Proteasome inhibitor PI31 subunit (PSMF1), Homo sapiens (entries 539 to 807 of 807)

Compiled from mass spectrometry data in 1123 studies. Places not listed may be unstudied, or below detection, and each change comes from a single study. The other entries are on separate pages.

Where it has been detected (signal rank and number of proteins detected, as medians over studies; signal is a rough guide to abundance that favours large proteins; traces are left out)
SW48 cells | rank 2000 of 3400 (1 study)
endothelial cells | rank 2300 of 4300 (1 study)
thoracic aorta | rank 2900 of 6800 (1 study)
HK-2 cells | rank 2400 of 4600 (2 studies)
ChiPS4 cells | rank 2200 of 3900 (1 study)
H9 embryonic stem cells | rank 2400 of 4600 (1 study)
cortical plate | rank 1800 of 2600 (1 study)
glioma stem cells | rank 3300 of 8500 (2 studies, 1000 to 5500)
prostate | rank 2400 of 4700 (2 studies, 1600 to 3300)
LOUCY cells | rank 2200 of 3600 (1 study)
TT cells | rank 3200 of 8100 (1 study)
22Rv1 cells | rank 2600 of 5100 (8 studies, middle half 1400 to 3000)
intracellular in epithelial cells (Pseudomonas aeruginosa with Homo sapiens) | rank 2300 of 4200 (1 study)
KCNR cells | rank 3400 of 8700 (1 study)
fibroblasts (Homo sapiens with human cytomegalovirus) | rank 2900 of 6600 (1 study)
MAST109 cells | rank 3400 of 8700 (1 study)
HPAC cells | rank 2300 of 4100 (2 studies, 1200 to 3500)
Mast97 cells | rank 3400 of 8700 (1 study)
granulosa cells | rank 2500 of 4600 (3 studies, 1900 to 2900)
prostate tumor orthograft (Homo sapiens with Mus musculus) | rank 2000 of 3000 (1 study)
hepatic progenitor cells | rank 2100 of 3400 (1 study)
skin mast cells | rank 2000 of 2900 (1 study)
gastric cancer cell lines | rank 3200 of 7500 (1 study)
QH cells | rank 2200 of 3500 (1 study)
neutrophils | rank 2100 of 3200 (3 studies, 1700 to 2300)
KM12L4a cells | rank 2800 of 5600 (1 study)
brown adipocytes | rank 2100 of 3100 (1 study)
differentiated neural progenitor cells | rank 2900 of 5900 (1 study)
ileum | rank 2200 of 3500 (1 study)
H226 cells | rank 2100 of 3100 (1 study)
NALM-6 cells | rank 3400 of 8100 (1 study)
trophectoderm stem cells | rank 2100 of 3000 (1 study)
NCI-H2030 cells | rank 2800 of 5600 (2 studies, 2000 to 3700)
renal proximal tubular epithelial cells | rank 3300 of 7500 (1 study)
liver spheroids | rank 2900 of 5900 (1 study)
premotor cortex | rank 2300 of 3700 (1 study)
cerebral organoids | rank 3100 of 6500 (6 studies, 1100 to 3400)
myoblasts (Homo sapiens with Zika virus) | rank 2200 of 3300 (1 study)
acute myeloid leukemia cells | rank 2500 of 4300 (1 study)
H4 neuroglioma cells | rank 2300 of 3500 (1 study)
DKFZ-BT66 cells | rank 2900 of 5700 (1 study)
KBM-7 cells | rank 3300 of 7500 (1 study)
pericytes (Homo sapiens with Severe acute respiratory syndrome coronavirus 2) | rank 3100 of 6500 (1 study)
pancreatic stellate cells | rank 2500 of 4200 (1 study)
mesenchymal stem cells | rank 3100 of 6300 (3 studies, 1700 to 3100)
mesangial cells | rank 3200 of 6800 (1 study)
pericytes | rank 3100 of 6500 (1 study)
blood platelets | rank 2400 of 3700 (2 studies, 2000 to 2700)
monocytes | rank 2400 of 3900 (1 study)
bone marrow plasma cells | rank 2500 of 3900 (1 study)
SeAx cells | rank 2300 of 3500 (1 study)
HFF-1 cells (Homo sapiens with Human betaherpesvirus 5) | rank 2800 of 5100 (1 study)
pericytes (Homo sapiens with Human immunodeficiency virus 1 with Severe acute respiratory syndrome coronavirus 2) | rank 3200 of 6500 (1 study)
NCI-H1568 cells | rank 3400 of 7200 (1 study)
tumor pericytes | rank 3000 of 5600 (1 study)
ERα-CALUX cells | rank 2700 of 4700 (1 study)
pluripotent stem cells | rank 3000 of 5600 (1 study)
diffuse intrinsic pontine glioma cells | rank 2300 of 3300 (1 study)
MRC-5 cells | rank 2800 of 4700 (2 studies, 2100 to 3400)
ovarian clear cell carcinoma cells | rank 3200 of 6100 (1 study)
renal proximal tubular epithelial cells (Homo sapiens with BK polyomavirus) | rank 3500 of 7500 (1 study)
hepatic stellate cells | rank 3200 of 6400 (1 study)
MCF7 and T47D cells | rank 3500 of 7400 (1 study)
THP-1 cells | rank 3200 of 6100 (10 studies, middle half 2500 to 3500)
C-28/I2 cells | rank 2500 of 3800 (1 study)
A549 cells (Homo sapiens with Human adenovirus C serotype 5) | rank 3000 of 5600 (1 study)
RPTEC/TERT1 cells | rank 2600 of 4000 (1 study)
HFFF-TERT fibroblasts (Homo sapiens with human cytomegalovirus) | rank 3500 of 7300 (1 study)
iPSC-derived dopaminergic neurons | rank 3800 of 8800 (1 study)
MD55A3 cells | rank 3600 of 7700 (1 study)
GSC456 glioblastoma stem cells | rank 3400 of 7000 (1 study)
BT-549 cells | rank 3200 of 5900 (4 studies, 1900 to 3900)
JJN-3 cells | rank 3800 of 8400 (1 study)
liver sinusoidal endothelial cells | rank 3400 of 6800 (1 study)
SK-N-BE(2)-C cells | rank 2900 of 4700 (1 study)
iPSC-derived neural cells | rank 3800 of 8300 (1 study)
OCI-AML5 cells | rank 3200 of 5900 (1 study)
SKM-1 cells | rank 3300 of 6000 (1 study)
ARPE-19 cells | rank 3400 of 6600 (2 studies, 1600 to 5300)
Hs 578T cells | rank 3200 of 5500 (1 study)
pancreatic duct-like organoids | rank 3100 of 5200 (2 studies, 2900 to 3300)
right atrial appendage | rank 2700 of 3900 (1 study)
pluripotent stem cell-derived neurons | rank 2700 of 4100 (1 study)
Ishikawa cells | rank 3600 of 6800 (1 study)
kidney tubules | rank 3100 of 5000 (1 study)
HEL92.1.7 cells | rank 3300 of 5800 (1 study)
Ewing sarcoma xenograft tumors (Homo sapiens with Mus musculus) | rank 3300 of 5600 (1 study)
Caco-2 cells (Homo sapiens with Severe acute respiratory syndrome coronavirus 2) | rank 3100 of 5100 (4 studies, 1500 to 3400)
Huh7 cells (Homo sapiens with SARS coronavirus) | rank 3500 of 6500 (1 study)
kidney tubulointerstitium | rank 3600 of 6800 (1 study)
tumor | rank 3500 of 6200 (1 study)
A-498 cells | rank 3800 of 7400 (1 study)
MRC-5 cells (Homo sapiens with Simian adenovirus Y25 with Severe acute respiratory syndrome coronavirus 2) | rank 3400 of 5900 (1 study)
embryoid bodies | rank 4400 of 9500 (1 study)
KYSE-270 cells | rank 4100 of 8300 (1 study)
GP2d cells | rank 3500 of 6200 (1 study)
transplanted colon organoids | rank 3100 of 4700 (1 study)
MEL202 R625G-DEG cells | rank 4000 of 7900 (1 study)
OCI-AML2 cells | rank 3200 of 5200 (2 studies, 3100 to 3400)
bladder cancer cell lines | rank 3100 of 4900 (1 study)
HFFF-TERT fibroblasts | rank 3700 of 6900 (2 studies, 3600 to 3900)
OCI-AML3 cells | rank 3000 of 4300 (3 studies, 2400 to 3500)
bile duct | rank 3100 of 4600 (1 study)
telencephalic organoids | rank 3500 of 5900 (1 study)
HFFF-TERT fibroblasts (Homo sapiens with Human betaherpesvirus 5) | rank 3800 of 7000 (2 studies)
A549-hACE2 cells (Homo sapiens with Severe acute respiratory syndrome coronavirus 2) | rank 3800 of 6700 (1 study)
hippocampal graft (Homo sapiens with Mus musculus) | rank 4000 of 7600 (1 study)
ML-2 cells | rank 3500 of 5800 (1 study)
HFFF-TERT fibroblasts (Homo sapiens with Vaccinia virus) | rank 3900 of 6900 (2 studies, 3700 to 4000)
SEM cells | rank 4200 of 8100 (1 study)
A549-hACE2 cells | rank 3800 of 6700 (1 study)
CD8+ CAR-T cells | rank 3800 of 6400 (1 study)
SaOS-2 cells | rank 4000 of 7000 (1 study)
THP-1 macrophages | rank 3500 of 5500 (1 study)
HCCLM3 cells | rank 3700 of 5800 (1 study)
SK-N-BE(2) cells (Homo sapiens with Human alphaherpesvirus 3) | rank 3600 of 5600 (1 study)
THP-1 cells (Homo sapiens with Semliki Forest virus) | rank 3400 of 4900 (1 study)
prefrontal cortex | rank 4500 of 8500 (1 study)
SU.86.86 cells | rank 4500 of 7900 (1 study)
mammary xenograft tumor (Homo sapiens with Mus musculus) | rank 4600 of 8100 (1 study)
TEX cells | rank 4200 of 6800 (1 study)
PEO1 cells | rank 4100 of 6300 (1 study)
K029A cells | rank 4200 of 6600 (1 study)
HFFF2 cells (Homo sapiens with Human betaherpesvirus 5) | rank 4300 of 6800 (1 study)
iPSC-derived cardiac cells | rank 4300 of 6800 (1 study)
retinal pigment epithelium | rank 4500 of 7100 (1 study)
TIG-3 cells | rank 4300 of 6700 (1 study)
OV231 cells | rank 4600 of 7200 (1 study)
choroid plexus organoids | rank 4400 of 6300 (1 study)
NCI-H929 cells | rank 5100 of 8500 (1 study)
HFFF2 cells | rank 4600 of 6700 (1 study)
T-ALL cells | rank 4800 of 7500 (1 study)
valve interstitial cells | rank 4900 of 7600 (1 study)
fibroblasts (Homo sapiens with Murine respirovirus) | rank 4800 of 7300 (1 study)
metastatic pancreatic ductal adenocarcinoma tumor | rank 4800 of 7000 (1 study)
fibroblasts (Homo sapiens with Human betaherpesvirus 5) | rank 4700 of 6900 (1 study)
LM2 cells | rank 5000 of 7100 (1 study)

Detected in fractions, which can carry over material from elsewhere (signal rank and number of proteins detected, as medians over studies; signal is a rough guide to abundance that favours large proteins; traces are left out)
iPSC-derived motor neurons, synaptosomes | rank 600 of 3300 (1 study)
HEK293F cells, cytoplasm | rank 1000 of 5700 (1 study)
neuroblastoma xenograft, plasma membrane | rank 940 of 4400 (1 study)
BEAS-2B cells, cytoplasm | rank 940 of 3800 (1 study)
HEK293 cells, soluble fraction | rank 1000 of 4300 (1 study)
foreskin fibroblasts, cytoplasm | rank 1300 of 5900 (1 study)
SW480 cells, culture medium | rank 1400 of 5100 (1 study)
IMR-90 cells, soluble fraction | rank 1700 of 7100 (1 study)
NGP cells, plasma membrane | rank 1600 of 5500 (1 study)
fibroblasts, cytosol | rank 1800 of 6100 (1 study)
engineered vascular tissue, ECM-enriched extract (guanidine) | rank 2100 of 7800 (1 study)

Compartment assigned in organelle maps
cytosol | U2OS cells, NCI-H727 cells, Flp-In 293 cells, HEK293 cells, SGBS adipocytes, A549 cells
cytoplasm | liver, HCT116 cells

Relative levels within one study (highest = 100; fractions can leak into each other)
haematopoietic and lymphoid cancer cell lines 100, thyroid cancer cells 92, pleura cancer cell lines 87, prostate cancer cell lines 78, down to upper aerodigestive tract cancer cell lines 42
HCC1937 cells 100, HCC1569 cells 78, SK-BR-3 cells 73, HCC1187 cells 61, down to BT-549 cells 52
HCC38 cells 100, MDA-MB-157 cells 51, T47D cells 50, BT-20 cells 49, down to SUM149PT cells 30
HCC1937 cells 100, MDA-MB-468 cells 77, SUM185PE cells 68, MDA-MB-453 cells 66, down to HCC1599 cells 49
UT-7 cells 100, SD-1 cells 62, U-937 cells 60, NB4 cells 58, down to ML-2 cells 22
SK-MEL-3 cells 100, RPMI-7951 cells 73, SH-4 cells 73, G-361 cells 64, down to SK-MEL-1 cells 28
COR-L24 cells 100, TT cells 37, KYSE-270 cells 23, SU.86.86 cells 17
white adipose tissue 100, stromal vascular fraction 93, adipocytes 47
HepG2 cells 100, HLE cells 90, SNU-387 cells 87, HLF cells 83, down to PLC/PRF/5 cells 21
NCI-H1975 cells 100, A431 cells 94, Jurkat cells 77, K562 cells 76, down to NCI-H2030 cells 35
SW1990 cells 100, Panc 10.05 cells 70, AsPC-1 cells 60, PANC-1 cells 42, down to HPAC cells 34
JHOC-5 cells 100, ES-2 cells 85, OVSAHO cells 81, SK-OV-3 cells 81, down to KURAMOCHI cells 43
fractions of neural stem cells: whole 100, cytosol 97, nucleus 17
MOLM-16 cells 100, K562 cells 50, NOMO-1 cells 30
fractions of MDA-MB-231 cells: blebbisomes 100, motile vesicles 93, large extracellular vesicles 71, small extracellular vesicles 45

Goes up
SARS-CoV-2 infection (24 h) vs mock — human Calu-3 cells — 1.6x (n=3)
CHIP knockout vs wild type, both with DMSO — human cultured cell line — 1.7x (n=3)
CHIP knockout vs wild type, both treated with 17-AAG — human cultured cell line — 1.8x (n=3)
orthochromatic stage vs polychromatophilic stage — FACS-sorted erythroid cells from in vitro differentiation of human CD34+ hematopoietic stem and progenitor cells — 1.7x (n=4)
invasive carcinoma vs FOXJ1-negative epithelium — laser-microdissected epithelial cells from human fallopian tube lesions and high-grade serous carcinoma — 1.6x (n=6)
HSV-1 infection 36 h vs 0 h — human gingival fibroblasts cultured in vitro — 1.6x (n=3)
USP18 knockout vs wild type, both treated with IFN — human HAP1 cells — 1.6x (n=3)
ATP5MG-tFT expression vs no fusion protein — human HEK293 Flp-In T-REx cells — quantified only in ATP5MG-tFT (n=4)
hypoxia (1% O2, 1 week) vs normoxia (21% O2) — human HEK293 wild-type cells — 1.6x (n=3)
HNF4A DNA-binding domain deletion vs wild type, at day 16 — immature hepatocytes (day 16 of differentiation) derived from human embryonic stem cells — quantified only in Day 16 DBD mutant (n=4)
5 uM alpha-amanitin (24 h) vs DMSO control — secretome (conditioned medium) of human Huh-7 cells — 1.4x (n=2)
day 6 vs day 0 of neuronal differentiation — H9 human embryonic stem cells differentiating into induced neurons by NGN2 induction — 1.4x (n=2)
day 8 vs day 0 of neuronal differentiation — H9 human embryonic stem cells differentiating into induced neurons by NGN2 induction — 1.7x (n=2)
day 10 vs day 0 of neuronal differentiation — H9 human embryonic stem cells differentiating into induced neurons by NGN2 induction — 1.9x (n=2)
day 12 vs day 0 of neuronal differentiation — H9 human embryonic stem cells differentiating into induced neurons by NGN2 induction — 1.9x (n=2)
passage 0 vs day 17 of differentiation — human induced pluripotent stem cells differentiated into keratinocytes in culture — 2.5x (n=5)
chronic BRAF-inhibitor resistant vs parental, both DMSO-treated — human K029A melanoma cells — 1.3x (n=3)
extracellular ORF8 (12 h) vs mock — human monocyte-derived M1 macrophages (M-CSF differentiated, then LPS and IFN-γ for 2 days) — 1.6x (n=3)
day 21 neural stem cells vs day 0 iPSCs — 3D neural stem cell spheroids derived from human SBAD2 iPSCs by neural induction vs human SBAD2 induced pluripotent stem cells — 1.6x (n=5)
PC3 prostate cancer cells vs benign RWPE-1 cells, both in MEM — human PC3 prostate cancer cells vs human RWPE-1 benign prostate epithelial cells — 1.6x (n=3)
enlarged cells vs contact-inhibited cells, both in palbociclib for 6 days — human RPE1 cells arrested in G1 with palbociclib — 1.3x (n=3)
CTCF degradation by IAA (48 h) vs untreated — human SEM B-cell acute lymphoblastic leukemia cells carrying an auxin-inducible degron on CTCF — 1.5x (n=3)
2 days after wounding vs 1 day after wounding — full-thickness skin biopsies from leg wounds of healthy older adults — 1.5x (n=14)
7 days after wounding vs 1 day after wounding — full-thickness skin biopsies from leg wounds of healthy older adults — 1.4x (n=14)
TNF plus cycloheximide (24 h) vs before treatment — culture supernatant of human THP-1 cells — quantified only in 24 h (n=4)
TA shRNA knockdown vs no knockdown, both with doxycycline for 9 days — human WaGa Merkel cell carcinoma cells — 1.5x (n=3)
etoposide-resistant WERI-ETOR vs parental WERI-RB1 — human WERI-RB1 retinoblastoma cells — 1.5x (n=5)

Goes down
term vs second trimester gestation — extracellular vesicles isolated from human amniotic fluid — 2.6x (n=6)
HIV-1 and SARS-CoV-2 co-infection vs mock — primary human brain astrocytes cultured from healthy cortical tissue — 1.5x (n=3)
chronic granulomatous disease vs healthy — purified blood neutrophil granulocytes from humans — 1.6x (n=5)
triple-negative breast tumor vs matched adjacent non-tumor tissue — surgically resected breast tissue from patients with triple-negative breast cancer — 1.5x (n=9)
3D culture vs 2D culture — human C3A hepatocellular carcinoma cells — 1.6x (n=3)
IKKα knockout vs wild type — human colorectal cancer patient-derived organoid cells — 3x (n=3)
cortical organoids (BrainPhys medium) vs undifferentiated iPSCs — 10-week cortical organoids differentiated from human induced pluripotent stem cells vs human induced pluripotent stem cells (UCLiOO017-A-1 line) — 2x (n=3)
neoplastic parenchyma vs histologically healthy acinar parenchyma — microdissected parenchymal regions of pancreas from pancreatic ductal adenocarcinoma patients — 1.8x (n=9)
5 µM FRB44 vs untreated — patient-derived GNS166 glioma stem cells cultured as adherent neural stem cell cultures — 1.7x (n=4)
MRPS27 knockout vs wild type — human HEK293 cells — 1.5x (n=4)
HA-tagged Orf9b expression vs mock, in TOM70 knockdown cells — human HEK293 cells grown on galactose medium — 1.8x (n=4)
COX6B1 knockout vs wild type — human HEK293 cells — 2.1x (n=3)
DMAC1 knockout vs wild type — human HEK293T cells — 1.9x (n=3)
TIMMDC1 knockout vs wild type — human HEK293T cells — 1.7x (n=3)
MG132 vs DMSO in complete medium — human HEK293T cells — 1.5x (n=4)
day 15 vs day 9 of differentiation — human iPSC-derived NGN2-induced glial-free excitatory neurons (igNeurons) differentiated from iPSCs — 1.6x (n=3)
iPSC 201B7 vs parental dermal fibroblasts — human induced pluripotent stem cells 201B7 vs human dermal fibroblasts HDF1388 in culture — 1.9x (n=3)
HSV-1 (MOI 1, 5 days) vs mock infection — human iPSC-derived (KOLF2.1J) neurons differentiated for 21 days — 1.6x (n=3)
day 7 of differentiation vs day 0 iPSCs — human Ff-I01 iPSCs differentiated into hepatocyte-like cells in 2D culture — 2x (n=3)
day 9 of differentiation vs day 0 iPSCs — human Ff-I01 iPSCs differentiated into hepatocyte-like cells in 2D culture — 1.9x (n=3)
day 11 of differentiation vs day 0 iPSCs — human Ff-I01 iPSCs differentiated into hepatocyte-like cells in 2D culture — 2.2x (n=3)
day 13 of differentiation vs day 0 iPSCs — human Ff-I01 iPSCs differentiated into hepatocyte-like cells in 2D culture — 1.9x (n=3); this study has 2 more such comparisons
100 nM crenolanib vs DMSO control — human MOLM-14 acute myeloid leukemia cells — 1.3x (n=3)
IGF1 supplementation vs none, day 5 of differentiation — primary human myotubes differentiated in culture from skeletal muscle myoblasts in serum-free medium — 2x (n=4)
500 nM brequinar (7 days) vs DMSO — human PaTu-8902 pancreatic cancer cells — 1.4x (n=3)
day 18 vs day 0 of neuronal induction, 3D culture — human ReNcell neural stem cells differentiated into neurons — 1.5x (n=2)
retinoic acid in 10% FBS for 6 days vs undifferentiated — human SH-SY5Y neuroblastoma cells — 1.5x (n=3)
500 nM decitabine vs untreated — human SKOV3-IP1 ovarian cancer cells — 1.6x (n=3)

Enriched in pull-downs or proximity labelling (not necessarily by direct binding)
FLAG-TurboID-UPF1 vs FLAG-TurboID alone, in SMG7 knockout cells — streptavidin pull-downs of biotinylated proteins from human Flp-In T-REx 293 cells expressing FLAG-TurboID constructs — quantified only in UPF1 SMG7 KO (n=3)
RPN11-tag pull-down vs untagged wild-type control, both crosslinked — streptavidin pull-downs from human HCT116 cells — 11x (n=2)
biotin-tagged PSMB4 pull-down vs untagged wild-type control, both crosslinked — streptavidin pull-downs from in situ SDA-photo-crosslinked human HCT116 cells — 6.5x (n=3)
ubiquitin bait vs empty beads — affinity enrichments from human HEK293 cell extracts — 5x (n=3)
non-hydrolyzable pS65-ubiquitin bait vs empty beads — affinity enrichments from human HEK293 cell extracts — 3.2x (n=3)
PSMA4-miniTurbo pull-down vs miniTurbo-only control pull-down, both untreated — streptavidin pull-downs of biotinylated proteins from human HEK293 (Flp-In T-REx) cells expressing PSMA4-miniTurbo vs streptavidin pull-downs of biotinylated proteins from human HEK293 (Flp-In T-REx) cells expressing miniTurbo alone — 4x (n=4)
RAB5C-SAMM50 split-TurboID vs SAMM50 C-terminal half alone, steady state — streptavidin pull-downs of biotinylated proteins from human HEK293 cells expressing split-TurboID constructs — quantified only in RAB5C-SAMM50 split (n=3)
K57A-Rlig1 pull-down vs bead control, unstressed cells — pull-downs with recombinant K57A-Rlig1 from lysates of human HEK293 Rlig1-knockout cells vs pull-downs with beads alone from lysates of human HEK293 Rlig1-knockout cells — quantified only in K57A-Rlig1 (n=3)
ubiquitin pull-down vs empty beads — Strep-Tactin pull-downs from human HEK293T cell lysate — 41x (n=3)
Strep-tagged ubiquitin pull-down vs empty beads — Strep-Tactin pull-downs from human HEK293T whole cell extract — 4x (n=3)
PRICKLE2 miniTurboID vs miniTurboID alone — streptavidin pull-downs of biotinylated proteins from human HEK293 T-REx cells expressing miniTurboID-V5 — 3.7x (n=5)
PRICKLE3 miniTurboID vs miniTurboID alone — streptavidin pull-downs of biotinylated proteins from human HEK293 T-REx cells expressing miniTurboID-V5 — 3.6x (n=5)
EV RNA-tagged pull-down vs control, 1 h co-incubation — RNA-binding protein pull-downs from human Jurkat T cells co-incubated with EVs from RBE cells — 2.9x (n=3)
ARNTL pull-down vs IgG, cells in FBS — RIME pull-downs from human LNCaP prostate cancer cells — quantified only in ARNTL FBS (n=4)
ARNTL pull-down vs IgG, cells treated with enzalutamide for 48 h — RIME pull-downs from human LNCaP prostate cancer cells — quantified only in ARNTL enzalutamide (n=4)

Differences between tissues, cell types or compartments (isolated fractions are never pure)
primary adipocytes vs stromal vascular fraction — Homo sapiens — 2x lower (n=7)
nucleus vs cytosol, resting cells — Homo sapiens CD4+ T cells — 4.9x lower (n=3)
membrane/organelle fraction vs cytosol, resting cells — Homo sapiens CD4+ T cells — 3.6x lower (n=3)
isolated cerebral vessels vs bulk cortical tissue — cortical brain tissue of healthy adult humans — 2.6x lower (n=4)
nucleus vs cytoplasm in mock-infected cells — Homo sapiens cultured cells — quantified only in mock cytoplasm (n=4)
nuclear fraction vs cytoplasmic fraction — Homo sapiens HEK293F cells — 4.4x lower (n=4)
HepG2 cells vs PH5CH hepatocytes — Homo sapiens — 1.6x higher (n=3)
100,000 g pellet vs 10,000 g pellet — extracellular vesicles from conditioned medium of human Jurkat cells — 2.2x higher (n=3)
KURAMOCHI vs OVSAHO cells — Homo sapiens — 1.9x lower (n=6)
KURAMOCHI vs CAOV3 cells — Homo sapiens — 1.8x lower (n=6)
MoVes vs small EVs — extracellular vesicles from human MDA-MB-231 breast cancer cells — 2.1x higher (n=3)
nucleus vs whole cell input — human neural stem cells — 4.4x lower (n=4)
nucleus vs cytosol — human neural stem cells — 4.6x lower (n=4)
large extracellular vesicles vs cell lysate — human SW620 colorectal cancer cells — 1.6x higher (n=3)

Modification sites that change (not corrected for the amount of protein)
S152 phosphorylation (Q92530): Salmonella infection (30 min) vs uninfected — human HCT116 cells — 1.9x higher (n=3)
S152 phosphorylation (Q92530): 8 days vs 0 min of differentiation — human pluripotent stem cells differentiating into cerebral organoids — 1.4x higher (n=4)
S153 phosphorylation (Q92530): CRP-XL (10 µg/ml, 5 min) vs resting — washed blood platelets from healthy adult volunteers — 2.1x higher (n=5)
S153 phosphorylation (Q92530): 10% serum (10 min) vs untreated — human cardiac myocytes (HCM) in culture — 2.5x higher (n=4)
S153 phosphorylation (Q92530): orthochromatic stage vs polychromatophilic stage — FACS-sorted erythroid cells from in vitro differentiation of human CD34+ hematopoietic stem and progenitor cells — 2.3x higher (n=4)
S153 phosphorylation (Q92530): Salmonella infection (30 min) vs uninfected — human HCT116 cells — 1.9x higher (n=3)
S153 phosphorylation (Q92530): activation for 6 h vs unstimulated — human Jurkat T cells — 2.9x lower (n=3)
S153 phosphorylation (Q92530): MRTX1257 (24 h) vs DMSO — human MIA PaCa-2 pancreatic cancer cells — 1.4x lower (n=4)
S153 phosphorylation (Q92530): lapatinib (24 h) vs DMSO — human OE19 oesophageal adenocarcinoma cells — 2.1x lower (n=3)
S153 phosphorylation (Q92530): cisplatin for 24 h vs untreated, V5-CT45 cells — human OVCAR5 ovarian cancer cells — 3x lower (n=4)
S153 phosphorylation (Q92530): GLP-1 (100 nM) vs buffer with 10 mM glucose — human pancreatic islets from an organ donor — 2.3x lower (n=4)
S153 phosphorylation (Q92530): USP7 inhibitor (2 h) vs untreated — human retinal pigment epithelial cells — 1.4x higher (n=3)
S153 phosphorylation (Q92530): DYRK1B-SFB overexpression (doxycycline, 36 h) vs DYRK1B control line — human RPE1 epithelial cells — 1.7x lower (n=2)
S153 phosphorylation (Q92530): kinase-dead DYRK1A(K188R)-SFB vs wild-type DYRK1A-SFB overexpression — human RPE-1 retinal pigment epithelial cells — 2.1x higher (n=4)
S153 phosphorylation (Q92530): 2 µM rosiglitazone vs solvent control — differentiated human SGBS adipocytes at day 12 — 2.6x lower (n=4)
S153 phosphorylation (Q92530): LB-100 (4 µM, 12 h) vs untreated — human SW-480 colorectal adenocarcinoma cells — 1.6x higher (n=4)
S153 phosphorylation (Q92530): ionizing irradiation vs untreated, RNA-Bee lysis — human U2OS osteosarcoma cells — 1.7x higher (n=3)
S252 phosphorylation (Q92530): cisplatin for 24 h vs untreated, V5 control cells — human OVCAR5 ovarian cancer cells — 2.3x lower (n=4)
S252 phosphorylation (Q92530): LB-100 (4 µM, 12 h) vs untreated — human SW-480 colorectal adenocarcinoma cells — 2.2x lower (n=4)